**Raf1 (RAF proto-oncogene serine/threonine-protein kinase), Mus musculus**

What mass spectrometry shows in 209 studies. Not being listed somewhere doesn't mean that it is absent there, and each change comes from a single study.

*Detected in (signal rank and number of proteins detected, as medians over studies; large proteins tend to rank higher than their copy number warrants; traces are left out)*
IMG microglial cells  #1100 of 7700 (2 studies)
gastric epithelial cells  #1100 of 4400 (1 study)
spinal cord macrophages  #1600 of 8400 (1 study)
B16 cells  #1400 of 5600 (1 study)
fetal liver HSPCs  #1300 of 3800 (1 study)
ML-1 cells  #2000 of 7000 (1 study)
lung neutrophils  #1600 of 4000 (2 studies, 1200 to 2100)
head  #2000 of 5800 (1 study)
immortalized macrophages  #1900 of 4900 (1 study)
MH22a cells  #2200 of 6300 (1 study)
spinal cord neural stem cells  #2100 of 5400 (1 study)
spermatocytes  #2400 of 7000 (1 study)
neocortex  #2100 of 5100 (1 study)
spinal cord stem cell cultures  #2600 of 7700 (1 study)
Th2 cells  #2500 of 7200 (2 studies, 2100 to 3000)
Hoxb8-derived neutrophils  #2000 of 3900 (1 study)
immortalized bone marrow-derived macrophages  #2300 of 5100 (3 studies, 1500 to 4000)
colon  #3100 of 8800 (3 studies, 2700 to 3800)
quadriceps muscle  #2200 of 4200 (2 studies, 1600 to 2800)
embryo  #2500 of 5400 (2 studies, 2000 to 3000)
cultured microglia  #2900 of 7000 (1 study)
retinal progenitor cells  #2400 of 4700 (1 study)
nucleus pulposus  #2300 of 4300 (1 study)
bone marrow neutrophils  #2200 of 4000 (3 studies, 240 to 2300)
gastruloids  #2500 of 5000 (1 study)
blood myeloid cells  #2700 of 6000 (1 study)
LLC cells  #2600 of 5500 (1 study)
subcutaneous adipose tissue  #3300 of 8700 (1 study)
muscle stem cells  #2700 of 5900 (2 studies, 2600 to 2900)
preosteoclasts  #2700 of 5600 (1 study)
spermatogonia  #3200 of 7300 (1 study)
cortical neurons  #2900 of 6000 (5 studies, 2100 to 3800)
testis  #2900 of 6200 (2 studies, 1800 to 4100)
primary neurons  #3600 of 9200 (1 study)
late 1-cell embryo  #2700 of 5200 (2 studies, 2400 to 3000)
late 2-cell embryo  #2700 of 5200 (2 studies, 2700 to 2800)
bone marrow-derived macrophages  #3000 of 6400 (4 studies, 2700 to 4100)
visceral adipose tissue  #3600 of 8700 (1 study)
γδT17 cells  #3000 of 6100 (1 study)
thymus  #3400 of 7900 (2 studies, 3300 to 3500)
activated splenocytes  #2800 of 5000 (1 study)
brain  #3400 of 7700 (6 studies, 1700 to 5400)
cytotoxic T cells  #3200 of 6700 (4 studies, 2300 to 4100)
blood progenitor cells  #3600 of 8300 (1 study)
embryonic stem cells  #2900 of 5300 (17 studies, middle half 2600 to 3400)
brown adipose tissue  #3400 of 7000 (2 studies, 2900 to 3800)
round spermatids  #3400 of 7000 (1 study)
embryonic fibroblasts  #3400 of 6900 (10 studies, middle half 3200 to 4300)
Hepa 1-6 cells  #3600 of 7800 (1 study)
striatum  #3700 of 7800 (3 studies, 1500 to 4400)
anterior presomitic mesoderm  #3600 of 7500 (1 study)
heart  #2900 of 4800 (4 studies, 2300 to 4400)
somites  #3600 of 7500 (1 study)
B16-F10 cells  #3600 of 7400 (1 study)
colon (Mus musculus with Citrobacter rodentium)  #2900 of 4700 (1 study)
naive CD4+ T cells  #2800 of 4500 (1 study)
MII oocytes  #3100 of 5200 (2 studies, 3000 to 3100)
lung  #3900 of 8400 (5 studies, 3800 to 6300)
fibroblasts  #3800 of 7900 (1 study)
hippocampus  #3600 of 7300 (5 studies, 2700 to 5800)
cancer-associated fibroblasts  #3200 of 5500 (1 study)
posterior presomitic mesoderm  #3700 of 7400 (1 study)
kidney  #3600 of 7100 (4 studies, 2000 to 4900)
NIH-3T3 cells  #3400 of 6200 (2 studies, 2900 to 3900)
lymph node T cells  #3600 of 7000 (1 study)
stomach  #3900 of 8000 (2 studies, 3200 to 4700)
activated B cells  #3900 of 7800 (2 studies, 2800 to 4900)
cerebral cortex  #3700 of 7200 (3 studies, 3300 to 3800)
left atrium  #3300 of 5500 (1 study)
epididymal white adipose tissue  #3100 of 4800 (1 study)
cortical neurons (Mus musculus with West Nile virus)  #3100 of 4800 (1 study)
retina  #3800 of 7300 (1 study)
microglia  #4200 of 8500 (2 studies, 2600 to 5700)
liver  #3600 of 6500 (21 studies, middle half 3000 to 4000)
T cells  #4000 of 7400 (1 study)
hematopoietic progenitor cells  #3800 of 6600 (1 study)
LM3 cells  #3500 of 5800 (1 study)
colon epithelial cells  #4100 of 7700 (1 study)
right ventricle  #3300 of 5100 (1 study)
colon epithelium (Mus musculus with Citrobacter rodentium)  #3700 of 6300 (1 study)
jejunum  #4200 of 7600 (2 studies, 2900 to 5400)
mIMCD3 cells  #3500 of 5400 (1 study)
Ba/F3 cells  #3300 of 4900 (1 study)
J774A.1 cells  #3700 of 5900 (1 study)
CGR8 cells  #3700 of 6000 (1 study)
right atrium  #3600 of 5500 (2 studies, 3400 to 3800)
embryonic cerebral cortex  #3800 of 6200 (2 studies, 3100 to 4500)
glomerulus  #4200 of 7400 (2 studies, 3500 to 4900)
MEF cells  #3500 of 5100 (1 study)
lung fibroblasts  #4200 of 7100 (1 study)
cerebellum  #3900 of 6300 (4 studies, 2200 to 4800)
prefrontal cortex  #3900 of 6200 (1 study)
thalamus  #4700 of 8800 (1 study)
lung tumor  #3700 of 5500 (1 study)
hippocampal neurons  #4300 of 7300 (2 studies, 4100 to 4500)
CD4+ T cells  #4300 of 7400 (3 studies, 3800 to 4600)
CD8+ T cells  #4300 of 7000 (8 studies, middle half 3700 to 4600)
Neuro-2a cells  #4300 of 7200 (2 studies, 3800 to 4800)
B cells  #4200 of 6800 (2 studies, 3900 to 4500)
thoracic aorta  #4500 of 7900 (1 study)
BV-2 cells  #4300 of 7100 (2 studies, 4200 to 4400)
pluripotent stem cells  #4400 of 7000 (1 study)
tenocytes  #4100 of 6200 (1 study)
kidney glomerulus  #5000 of 8800 (1 study)
spleen  #5000 of 8300 (5 studies, 4100 to 5900)
RAW264.7 cells  #4300 of 6200 (1 study)
embryo head  #4700 of 7400 (1 study)
dorsal root ganglion  #5200 of 8800 (2 studies, 4800 to 5600)
intestinal epithelial cells  #4900 of 7300 (1 study)
podocytes  #5000 of 7400 (1 study)
gonadal white adipocytes  #5100 of 7600 (1 study)
glomeruli  #6000 of 9700 (1 study)
pancreas  #5500 of 7900 (1 study)
hepatoma cells  #5700 of 8600 (1 study)

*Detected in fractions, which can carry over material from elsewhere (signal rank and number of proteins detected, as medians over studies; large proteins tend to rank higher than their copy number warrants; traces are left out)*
COPI vesicles  #100 of 560 (1 study)
striatum, synaptosomes  #1700 of 7800 (1 study)

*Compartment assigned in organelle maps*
cytoplasm  liver

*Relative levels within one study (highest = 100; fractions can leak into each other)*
cultured microglia 100, BV-2 cells 36, microglia 14
sciatic nerve 100, paw skin 75, dorsal root ganglion 33, dorsal spinal cord 17

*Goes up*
B cells purified from lymph nodes of adult C57BL/6 mice | anti-CD40 + IL-4 (40 h) vs naive | 1.9× (n=3)
B cells purified from lymph nodes of adult C57BL/6 mice | anti-IgM + anti-CD40 + IL-4 (40 h) vs naive | 1.9× (n=3)
B cells purified from lymph nodes of adult C57BL/6 mice | anti-IgM + IL-4 (40 h) vs naive | 1.9× (n=3)
mouse embryonic fibroblasts and early iPSC colonies during reprogramming with Yamanaka factors | day 3 vs day 0 of reprogramming, CYLD-deficient | 1.9× (n=3)
neutrophils differentiated from mouse Hoxb8 cells for 4 days vs mouse Hoxb8 cell-derived progenitors, before differentiation | day 4 neutrophils vs day 0 progenitors, control cells | 3.2× (n=3)
mouse kidney medullary (KM) cells | ethanol vs untreated, in wild-type cells | quantified only in WT EtOH (n=3)
mouse kidney medullary (KM) cells | ethanol vs untreated, in Bbs4 knockout cells | quantified only in Bbs4 KO EtOH (n=3)
cytoplasmic fraction of livers from 3-month-old C57BL/6 mice | hepatocyte-specific Atg7 knockout vs control | 2.3×
cytoplasmic fraction of livers from 3-month-old C57BL/6 mice | hepatocyte Atg7 knockout with p62 S351A vs control | 1.7×
CD11b-positive microglia isolated from cerebrum of mice | APP NL-G-F knock-in vs wild type, 12 months old | 1.8× (n=3)
neocortex lysate of CD-1 mice | E15.5 vs E14 | 1.6× (n=3)
sorted blood reticulocytes of mice | Maea conditional knockout (Vav1-Cre) vs wild type | 1.8× (n=2)
sorted male germ cells from mouse testis | round spermatids vs late diplotene spermatocytes | 1.5× (n=3)

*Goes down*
mouse embryonic fibroblasts and early iPSC colonies during reprogramming with Yamanaka factors | CYLD-deficient vs wild-type, day 4 of reprogramming | 1.6× (n=3)
immortalized mouse macrophages (wild type) | LPS (24 h) vs untreated | 1.6× (n=3)
immortalized mouse macrophages with CRISPR MARCKS knockout | LPS (6 h) vs untreated, in MARCKS knockout cells | 2.7× (n=3)
immortalized mouse macrophages with CRISPR MARCKS knockout | LPS (24 h) vs untreated, in MARCKS knockout cells | 2.3× (n=3)
cytoplasmic fraction of livers from 3-month-old C57BL/6 mice | p62 T352A knock-in vs p62 wild type, both with hepatocyte Atg7 knockout | 2×
mouse embryonic fibroblast (MEF) cells | osmotic stress (sucrose 450 mosm/L, 24 h) vs control medium, both mock transfected | 3× (n=5)
NIH3T3 mouse fibroblast stable clones expressing human Erk1 | Erk1 R84H vs wild-type Erk1, day 3 | 1.6× (n=3)
testes of adult mice | Mov10l1 conditional knockout vs littermate control | 3.1× (n=5)

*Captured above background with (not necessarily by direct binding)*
streptavidin pull-downs of biotinylated proteins from mouse cortical neurons | Homer1 turboID vs cytosolic turboID | 2.4× (n=2)
affinity pull-downs from cultured mouse cells | wild-type bait pull-down vs control pull-down | quantified only in wild-type bait (n=3)
affinity pull-downs from cultured mouse cells | TUBA4A pull-down vs GFP alone | quantified only in TUBA4A bait (n=8)
anti-FLAG pull-downs from Atg7 knockout mouse embryonic fibroblasts | ATG7(2) pull-down vs empty vector pull-down | 5.4× (n=3)
acyl-biotin exchange pull-downs from immortalized mouse bone marrow-derived macrophages | hydroxylamine-treated vs no-hydroxylamine control, untreated cells | 2.5× (n=3)

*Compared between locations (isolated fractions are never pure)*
Mus musculus | cTECs vs mTECs | 1.8× higher (n=3)
heart tissue of mice | left atrium vs left ventricle | 1.7× higher (n=3)
mouse neural stem cells | nucleus vs whole cell input | 1.9× lower (n=4)
mouse neural stem cells | nucleus vs cytosol | 1.6× lower (n=4)

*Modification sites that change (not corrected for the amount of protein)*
S244 phosphorylation (Q99N57): ULK1/ULK2 double knockout mouse embryonic fibroblasts | HBSS starvation (1 h) vs fed DMEM, in ULK1-re-expressing cells | 1.7× higher (n=5)
S259 phosphorylation (Q99N57): mouse 3T3-L1 adipocytes differentiated in culture | dexamethasone vs untreated, both insulin-stimulated | 3× lower (n=4)
S259 phosphorylation (Q99N57): mouse 3T3-L1 adipocytes differentiated in culture | dexamethasone vs untreated, both unstimulated | 5.9× lower (n=4)
S289 phosphorylation (Q99N57): mouse embryonic stem cells (E14TG2a) differentiated towards epiblast-like cells | 30 min of epiblast-like cell induction vs untreated | quantified only in 30 min (n=4)
S289 phosphorylation (Q99N57): Erk1-knockout, Erk2-null mouse embryonic stem cells expressing analogue-sensitive Erk2 Q103A and inducible cRAF-ErT2 | 4OHT induction of cRAF-ErT2 (2 h) vs non-induced, both with DMSO | 2.8× higher (n=3)
S289 phosphorylation (Q99N57): Erk1-knockout, Erk2-null mouse embryonic stem cells expressing analogue-sensitive Erk2 Q103A and inducible cRAF-ErT2 | 1-NM-PP1 vs DMSO pretreatment, both with 4OHT induction | 2× lower (n=3)
S29 phosphorylation (Q99N57): 3T3-L1 adipocytes differentiated in culture from fibroblasts | insulin stimulation vs no insulin, both untreated | quantified only in control insulin (n=4)
S29 phosphorylation (Q99N57): mouse 3T3-L1 adipocytes differentiated in culture | insulin (100 nM, 10 min) vs no insulin, in dexamethasone-treated cells | quantified only in dex insulin (n=4)
S29 phosphorylation (Q99N57): mouse 3T3-L1 adipocytes differentiated in culture | insulin (100 nM, 10 min) vs no insulin, in MPQ-treated cells | quantified only in MPQ insulin (n=4)
S29 phosphorylation (Q99N57): mouse 3T3-L1 adipocytes differentiated in culture | chronic insulin vs untreated, both insulin-stimulated | 3.1× lower (n=4)
S29 phosphorylation (Q99N57): mouse 3T3-L1 adipocytes differentiated in culture | dexamethasone vs untreated, both insulin-stimulated | 2.5× lower (n=4); this study has 2 more such comparisons
S29 phosphorylation (Q99N57): mouse embryonic stem cells (E14TG2a) differentiated towards epiblast-like cells | 30 min of epiblast-like cell induction vs untreated | quantified only in 30 min (n=4)
S29 phosphorylation (Q99N57): Erk1-knockout, Erk2-null mouse embryonic stem cells expressing analogue-sensitive Erk2 Q103A and inducible cRAF-ErT2 | 4OHT induction of cRAF-ErT2 (2 h) vs non-induced, both with DMSO | 2.9× higher (n=3)
S29 phosphorylation (Q99N57): Erk1-knockout, Erk2-null mouse embryonic stem cells expressing analogue-sensitive Erk2 Q103A and inducible cRAF-ErT2 | 1-NM-PP1 vs DMSO pretreatment, both with 4OHT induction | 2× lower (n=3)
S296 phosphorylation (Q99N57): mouse embryonic stem cells (E14TG2a) differentiated towards epiblast-like cells | 30 min of epiblast-like cell induction vs untreated | quantified only in 30 min (n=4)
S296 phosphorylation (Q99N57): Erk1-knockout, Erk2-null mouse embryonic stem cells expressing analogue-sensitive Erk2 Q103A and inducible cRAF-ErT2 | 4OHT induction of cRAF-ErT2 (2 h) vs non-induced, both with DMSO | 3.6× higher (n=3)
S296 phosphorylation (Q99N57): Erk1-knockout, Erk2-null mouse embryonic stem cells expressing analogue-sensitive Erk2 Q103A and inducible cRAF-ErT2 | 1-NM-PP1 vs DMSO pretreatment, both with 4OHT induction | 2.4× lower (n=3)
S301 phosphorylation (Q99N57): cortex of 4-6 week-old mice | TrkC D240A;D242A knock-in vs wild type | 1.3× lower (n=4)
S301 phosphorylation (Q99N57): Erk1-knockout, Erk2-null mouse embryonic stem cells expressing analogue-sensitive Erk2 Q103A and inducible cRAF-ErT2 | 4OHT induction of cRAF-ErT2 (2 h) vs non-induced, both with DMSO | 2.8× higher (n=3)
S301 phosphorylation (Q99N57): Erk1-knockout, Erk2-null mouse embryonic stem cells expressing analogue-sensitive Erk2 Q103A and inducible cRAF-ErT2 | 1-NM-PP1 vs DMSO pretreatment, both with 4OHT induction | 2× lower (n=3)
S301 phosphorylation (Q99N57): hearts of 15-week-old male FVB mice | ErbB2 knock-in with ERRα knockout vs wild type | quantified only in Wild type (n=5)
S43 phosphorylation (Q99N57): Erk1-knockout, Erk2-null mouse embryonic stem cells expressing analogue-sensitive Erk2 Q103A and inducible cRAF-ErT2 | 4OHT induction of cRAF-ErT2 (2 h) vs non-induced, both with DMSO | 3.8× higher (n=3)
S43 phosphorylation (Q99N57): Erk1-knockout, Erk2-null mouse embryonic stem cells expressing analogue-sensitive Erk2 Q103A and inducible cRAF-ErT2 | 1-NM-PP1 vs DMSO pretreatment, both with 4OHT induction | 3× lower (n=3)
S43 phosphorylation (Q99N57): liver of mice | long-acting glucagon analogue vs vehicle, chow diet | 2.1× higher (n=4)
S621 phosphorylation (Q99N57): mouse 3T3-L1 adipocytes differentiated in culture | chronic insulin vs untreated, both insulin-stimulated | 1.7× lower (n=4)
S621 phosphorylation (Q99N57): mouse 3T3-L1 adipocytes differentiated in culture | dexamethasone vs untreated, both insulin-stimulated | 2.2× lower (n=4)
S621 phosphorylation (Q99N57): mouse 3T3-L1 adipocytes differentiated in culture | TNF vs untreated, both insulin-stimulated | 1.6× lower (n=4)
S621 phosphorylation (Q99N57): mouse 3T3-L1 adipocytes differentiated in culture | dexamethasone vs untreated, both unstimulated | 2.2× lower (n=4)
S621 phosphorylation (Q99N57): mouse 3T3-L1 adipocytes differentiated in culture | TNF vs untreated, both unstimulated | 2.3× lower (n=4)
S621 phosphorylation (Q99N57): liver of adult male fasted mice with inducible hepatocyte-specific Lkb1 deletion or Cre-negative Lkb1 flox littermate controls | hepatocyte Lkb1 knockout vs wild type, fasted | quantified only in WT fasted (n=4)
S642 phosphorylation (Q99N57): 3T3-L1 adipocytes differentiated in culture from fibroblasts | BCNU and auranofin (2 h) vs untreated, both stimulated with insulin | 1.6× higher (n=4)
S642 phosphorylation (Q99N57): mouse 3T3-L1 adipocytes differentiated in culture | insulin (100 nM, 10 min) vs no insulin, in control cells | 8.6× higher (n=6)
S642 phosphorylation (Q99N57): mouse 3T3-L1 adipocytes differentiated in culture | insulin (100 nM, 10 min) vs no insulin, in MPQ-treated cells | 7.4× higher (n=4)
S642 phosphorylation (Q99N57): mouse 3T3-L1 adipocytes differentiated in culture | chronic insulin vs untreated, both insulin-stimulated | 5.8× lower (n=4)
S642 phosphorylation (Q99N57): mouse 3T3-L1 adipocytes differentiated in culture | dexamethasone vs untreated, both insulin-stimulated | 3.3× lower (n=4); this study has 2 more such comparisons
S642 phosphorylation (Q99N57): Erk1-knockout, Erk2-null mouse embryonic stem cells expressing analogue-sensitive Erk2 Q103A and inducible cRAF-ErT2 | 4OHT induction of cRAF-ErT2 (2 h) vs non-induced, both with DMSO | 3.9× higher (n=3)
S642 phosphorylation (Q99N57): Erk1-knockout, Erk2-null mouse embryonic stem cells expressing analogue-sensitive Erk2 Q103A and inducible cRAF-ErT2 | 1-NM-PP1 vs DMSO pretreatment, both with 4OHT induction | 2.4× lower (n=3)
T31 phosphorylation (Q99N57): mouse 3T3-L1 adipocytes differentiated in culture | dexamethasone vs untreated, both unstimulated | 3.8× lower (n=4)
T324 phosphorylation (Q99N57): Erk1-knockout, Erk2-null mouse embryonic stem cells expressing analogue-sensitive Erk2 Q103A and inducible cRAF-ErT2 | 4OHT induction of cRAF-ErT2 (2 h) vs non-induced, both with DMSO | 1.7× higher (n=3)
T641 phosphorylation (Q99N57): mouse 3T3-L1 adipocytes differentiated in culture | insulin (100 nM, 10 min) vs no insulin, in control cells | 5.4× higher (n=6)
T641 phosphorylation (Q99N57): mouse 3T3-L1 adipocytes differentiated in culture | insulin (100 nM, 10 min) vs no insulin, in TNF-treated cells | 4.5× higher (n=4)
T641 phosphorylation (Q99N57): mouse 3T3-L1 adipocytes differentiated in culture | insulin (100 nM, 10 min) vs no insulin, in MPQ-treated cells | 6× higher (n=4)